## Os02g0205200 protein (Os02g0205200) in Oryza sativa

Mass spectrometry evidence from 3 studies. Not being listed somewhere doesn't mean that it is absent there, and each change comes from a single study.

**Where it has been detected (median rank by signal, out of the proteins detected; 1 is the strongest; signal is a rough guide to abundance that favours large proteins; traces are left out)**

• seed [rank 1100 of 6000 (1 study)]
• leaf [rank 2900 of 7700 (2 studies, 1400 to 4500)]
• shoot [rank 2200 of 4300 (1 study)]
• shoot (Oryza sativa with Rhizoctonia solani) [rank 2500 of 4300 (1 study)]